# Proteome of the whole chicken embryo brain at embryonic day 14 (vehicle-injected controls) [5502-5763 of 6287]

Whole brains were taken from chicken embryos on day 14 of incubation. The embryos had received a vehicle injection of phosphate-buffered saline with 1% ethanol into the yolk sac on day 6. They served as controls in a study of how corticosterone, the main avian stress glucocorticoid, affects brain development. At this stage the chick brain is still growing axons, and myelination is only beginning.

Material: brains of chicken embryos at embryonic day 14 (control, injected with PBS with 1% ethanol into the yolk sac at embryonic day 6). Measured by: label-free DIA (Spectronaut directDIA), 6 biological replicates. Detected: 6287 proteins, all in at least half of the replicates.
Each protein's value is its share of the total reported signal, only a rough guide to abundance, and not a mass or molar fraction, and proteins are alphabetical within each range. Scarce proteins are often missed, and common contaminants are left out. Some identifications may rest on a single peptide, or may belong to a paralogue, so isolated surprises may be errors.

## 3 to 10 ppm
gene	description
A0A3Q2UBU5	Uncharacterized protein
A0A8V0X3C9	Uncharacterized protein
A0A8V0Y6A0	FHA domain-containing protein
A0A8V0Z1S0	TM100 protein
A0A8V0ZKV7	DNA-directed RNA polymerase II subunit GRINL1A
A0A8V1AE78	AMP-dependent synthetase/ligase domain-containing protein
AADAT	Aminoadipate aminotransferase
ABL2	Tyrosine-protein kinase
ABLIM3	Actin binding LIM protein family member 3
ACER3	Alkaline ceramidase
ACTR5	Actin-related protein 5
ACTR8	Actin-related protein 8
ADAM17	ADAM metallopeptidase domain 17
ADGRA1	Adhesion G protein-coupled receptor A1
ADIPOR1	Adiponectin receptor 1
ADPRHL	ADP-ribosylarginine hydrolase
AHSG	Alpha 2-HS glycoprotein
ALDOB	Fructose-bisphosphate aldolase B
ALK	Tyrosine-protein kinase receptor
APTX	Aprataxin
ASAP3	ArfGAP with SH3 domain, ankyrin repeat and PH domain 3
ATG101	Autophagy-related protein 101
B4GALT7	Beta-1,4-galactosyltransferase
BBS4	Bardet-Biedl syndrome 4
BCCIP	Protein BCCIP homolog
BECN1	Beclin-1
BIRC8	Baculoviral IAP repeat containing 8
BPHL	Biphenyl hydrolase like
C1orf131	Chromosome 1 open reading frame 131
C1QL2	Complement C1q like 2
C2CD4C	C2 calcium dependent domain containing 4C
C5orf63	Glutaredoxin-like protein
C9orf78	Chromosome 9 open reading frame 78
CAMKMT	Calmodulin-lysine N-methyltransferase
CARNMT1	Carnosine N-methyltransferase
CARS2	cysteine--tRNA ligase
CCDC127	Coiled-coil domain containing 127
CCDC25	Coiled-coil domain-containing protein 25
CD274	Ig-like domain-containing protein
CD276	CD276 molecule
CKS1B	Cyclin-dependent kinases regulatory subunit
CLDND1	Claudin domain containing 1
CMTM6	CKLF like MARVEL transmembrane domain containing 6
CROCC	Ciliary rootlet coiled-coil, rootletin
CRYBG3	ADP-ribosylation factor-like protein 6
CSRP1	Cysteine and glycine-rich protein 1
CUX1	Homeobox protein cut-like
CWF19L2	CWF19 like cell cycle control factor 2
DDX47	RNA helicase
DENND5A	DENN domain containing 5A
DHX38	RNA helicase
DNAJB12	DnaJ heat shock protein family (Hsp40) member B12
DNAJC12	DnaJ heat shock protein family (Hsp40) member C12
DNAJC18	DnaJ heat shock protein family (Hsp40) member C18
DNASE2B	deoxyribonuclease II
DNMT1	DNA (cytosine-5)-methyltransferase 1
DPH6	Diphthine--ammonia ligase
DPH7	Diphthamide biosynthesis 7
DPY19L1	Uncharacterized protein
ECD	Ecdysoneless cell cycle regulator
EHHADH	enoyl-CoA hydratase
ELP4	Elongator complex protein 4
ENG	Endoglin
ENPP2	Ectonucleotide pyrophosphatase/phosphodiesterase 2
ENPP6	Ectonucleotide pyrophosphatase/phosphodiesterase 6
ENTPD6	Ectonucleoside triphosphate diphosphohydrolase 6
EP300	histone acetyltransferase
EPHB5	Ephrin type-B receptor 5
ERAP1	Aminopeptidase
ERBIN	Erbb2 interacting protein
EXTL3	Exostosin like glycosyltransferase 3
F8A3	Factor VIII intron 22 protein
FAM185A	Family with sequence similarity 185 member A
FBN3	Fibrillin-3
FBP1	fructose-bisphosphatase
FGFR1OP	Centrosomal protein 43
FLAD1	FAD synthase
FNIP2	Folliculin interacting protein 2
FREM2	FRAS1 related extracellular matrix 2
FRMPD4	FERM and PDZ domain containing 4
FTH	Ferritin heavy chain
FTSJ3	pre-rRNA 2'-O-ribose RNA methyltransferase FTSJ3
GAB2	GRB2 associated binding protein 2
GABPB1	GA binding protein transcription factor beta subunit 1
GAREM1	GRB2 associated regulator of MAPK1 subtype 1
GGACT	Gamma-glutamylaminecyclotransferase
GOLGA1	Golgin A1
GPCPD1	Glycerophosphocholine phosphodiesterase 1
GRAMD4	GRAM domain containing 4
GTPBP10	GTP binding protein 10
H3-I	Histone H3.2
HAPLN3	Hyaluronan and proteoglycan link protein 3
HDAC3	Histone deacetylase 3
HECA	Hdc homolog, cell cycle regulator
HIGD2A	Uncharacterized protein
HMGN2	Non-histone chromosomal protein HMG-17
HSD11B1L	Hydroxysteroid 11-beta-dehydrogenase 1-like protein
IFI35	Interferon induced protein 35
IFT140	Intraflagellar transport 140
IGSF9B	Immunoglobulin superfamily member 9B
IL1RAP	Interleukin 1 receptor accessory protein
IMP4	IMP4 homolog, U3 small nucleolar ribonucleoprotein
INF2	Inverted formin 2
INIP	SOSS complex subunit C
INTS10	Integrator complex subunit 10
ITPK1	Inositol-tetrakisphosphate 1-kinase
ITPKA	Kinase
JMJD8	Jumonji domain containing 8
KANK3	KN motif and ankyrin repeat domains 3
KBTBD3	Kelch repeat and BTB domain containing 3
KCTD15	Potassium channel tetramerization domain containing 15
KIAA0895L	Microtubule associated tyrosine carboxypeptidase 1
KLHL25	Kelch like family member 25
KPTN	KICSTOR complex protein kaptin
KSR2	non-specific serine/threonine protein kinase
LIAS	Lipoyl synthase, mitochondrial
LMBRD1	Lysosomal cobalamin transport escort protein LMBD1
LOC100857358	DNA helicase
LOC101749138	C2H2-type domain-containing protein
LOC415641	Golgin subfamily B member 1-like
LRP1B	LDL receptor related protein 1B
LRRC1	Leucine rich repeat containing 1
LRRTM3	Leucine rich repeat transmembrane neuronal 3
MAN1A2	alpha-1,2-Mannosidase
MARCHF5	E3 ubiquitin-protein ligase MARCHF5
MCEE	Methylmalonyl-CoA epimerase
MCFD2	Multiple coagulation factor deficiency 2
MCOLN1	Mucolipin TRP cation channel 1
MED12	Mediator complex subunit 12
MED24	Mediator of RNA polymerase II transcription subunit 24
MED28	Mediator of RNA polymerase II transcription subunit 28
MED4	Mediator of RNA polymerase II transcription subunit 4
MEF2D	Myocyte enhancer factor 2D
MEGF10	Multiple EGF like domains 10
METTL14	N(6)-adenosine-methyltransferase non-catalytic subunit METTL14
MFSD1	Lysosomal dipeptide transporter MFSD1
MIEF1	Mitochondrial elongation factor 1
MLYCD	Malonyl-CoA decarboxylase
MMAA	Metabolism of cobalamin associated A
MNAT1	CDK-activating kinase assembly factor MAT1
MOCS3	Adenylyltransferase and sulfurtransferase MOCS3
MOXD1	DBH-like monooxygenase protein 1
MPPED1	Metallophosphoesterase domain containing 1
MRM2	Mitochondrial rRNA methyltransferase 2
MRPS10	Small ribosomal subunit protein uS10m
MYO10L	Unconventional myosin-X
MYO9A	Myosin IXA
N4BP1	NEDD4-binding protein 1
NBEAL2	Neurobeachin like 2
NCAPG	Non-SMC condensin I complex subunit G
NDC1	Nucleoporin NDC1
NEU3	Signal peptidase complex subunit 2
NEUROD1	Neurogenic differentiation factor 1
NFATC2	Nuclear factor of activated T cells 2
NFKBIB	NFKB inhibitor beta
NFYA	Nuclear transcription factor Y subunit
NID2	Nidogen 2
NMRK1	Nicotinamide riboside kinase 1
NQO2	N-ribosyldihydronicotinamide:quinone reductase 2
NSUN6	NOP2/Sun RNA methyltransferase 6
PAM	Peptidylglycine alpha-amidating monooxygenase
PAOX	Polyamine oxidase
PAPSS2	3'-phosphoadenosine 5'-phosphosulfate synthase 2
PARP4	Poly [ADP-ribose] polymerase
PATZ1	POZ/BTB and AT hook containing zinc finger 1
PAWR	Pro-apoptotic WT1 regulator
PAX6	Paired box 6
PCP4L1	Purkinje cell protein 4 like 1
PCSK2	Proprotein convertase subtilisin/kexin type 2
PDGFRB	receptor protein-tyrosine kinase
PGS1	CDP-diacylglycerol--glycerol-3-phosphate 3-phosphatidyltransferase, mitochondrial
PHACTR2	Phosphatase and actin regulator
PHIP	Pleckstrin homology domain interacting protein
PHKG1	phosphorylase kinase
PIGG	GPI ethanolamine phosphate transferase 2
PISD	Phosphatidylserine decarboxylase proenzyme, mitochondrial
PLEKHM2	Pleckstrin homology and RUN domain containing M2
PLPP4	Phospholipid phosphatase 4
PPP1R37	Protein phosphatase 1 regulatory subunit 37
PPTC7	Protein phosphatase
PRKCZ	protein kinase C
PRKG1	cGMP-dependent protein kinase
PRORSD1P	PrdX deacylase domain-containing protein 1
PSEN2	Presenilin
PTGES3L	Prostaglandin E synthase 3 (cytosolic)-like
PYGO1	Pygopus family PHD finger 1
RAI2	Retinoic acid induced 2
RALYL	RALY RNA binding protein-like
RAP1GAP1	RAP1 GTPase activating protein
RB1CC1	RB1 inducible coiled-coil 1
RCC1L	RCC1 like
REEP6	Receptor expression-enhancing protein
RFC5	Replication factor C subunit 5
RND3	Rho-related GTP-binding protein RhoE
RNF113B	Ring finger protein 113B
RRP9	Ribosomal RNA processing 9, U3 small nucleolar RNA binding protein
RUNX1T1	RUNX1 translocation partner 1
SAP30BP	SAP30 binding protein
SCGN	Secretagogin
SCUBE1	Signal peptide, CUB domain and EGF like domain containing 1
SELENOO	Selenoprotein O
SENP6	SUMO specific peptidase 6
SERPINF2	Serpin family F member 2
SGSM1	Small G protein signaling modulator 1
SHC1	SHC adaptor protein 1
SLC1A1	Amino acid transporter
SLC22A15	Solute carrier family 22 member 15
SLC25A19	Solute carrier family 25 member 19
SLC38A2	Sodium-coupled neutral amino acid symporter 2
SLC39A12	Solute carrier family 39 member 12
SLC44A1	Choline transporter-like protein
SLC6A15	Transporter
SLIT2	Slit guidance ligand 2
SLITRK4	SLIT and NTRK like family member 4
SNCAIP	Synuclein alpha interacting protein
SNRK	SNF related kinase
SNTB2	Syntrophin beta 2
SNX14	Sorting nexin 14
SOD3	Superoxide dismutase
SOX14	Transcription factor SOX-14
SPG7	SPG7, paraplegin matrix AAA peptidase subunit
SS18L1	SS18L1 subunit of BAF chromatin remodeling complex
SSBP4	Single stranded DNA binding protein 4
STIM2	Stromal interaction molecule 2
STK11	Serine/threonine-protein kinase STK11
STK16	Serine/threonine kinase 16
STK32C	Serine/threonine kinase 32C
STON2	Stonin-2
SUGP1	SURP and G-patch domain containing 1
SULT1B1	Sulfotransferase 1B1
SUV39H2	Histone-lysine N-methyltransferase SUV39H2
SVOP	Synaptic vesicle 2-related protein
SYNDIG1	Synapse differentiation inducing 1
SYNPO	Synaptopodin
TCF12	Transcription factor 12
TCF4	Transcription factor 4
TECPR2	Tectonin beta-propeller repeat containing 2
TM2D3	TM2 domain containing 3
TMEM169	Transmembrane protein 169
TMEM178B	Transmembrane protein 178B
TOP2A	DNA topoisomerase 2-alpha
TRABD	TraB domain containing
TRIAP1	TP53 regulated inhibitor of apoptosis 1
TRMT61B	tRNA (adenine(58)-N(1))-methyltransferase
TSPAN14	Tetraspanin
TTBK2	Tau tubulin kinase 2
UBAP2L2	Ubiquitin associated protein 2 like 2
UNC5D	Netrin receptor UNC5
UTP14A	U3 small nucleolar RNA-associated protein 14 homolog A
UTP4	UTP4 small subunit processome component
VNN2	Vanin 2
WBSCR17	Polypeptide N-acetylgalactosaminyltransferase
XPO6	Exportin 6
ZC3H4	Zinc finger CCCH-type containing 4
ZDHHC14	Zinc finger DHHC-type palmitoyltransferase 14
ZDHHC5	Palmitoyltransferase
ZEB1	Zinc finger E-box binding homeobox 1
ZGPAT	Zinc finger CCCH-type with G patch domain-containing protein
ZNF598	RING-type E3 ubiquitin transferase
ZNF646	C2H2-type domain-containing protein
ZNF740	Zinc finger protein 740
ZNF830	Zinc finger protein 830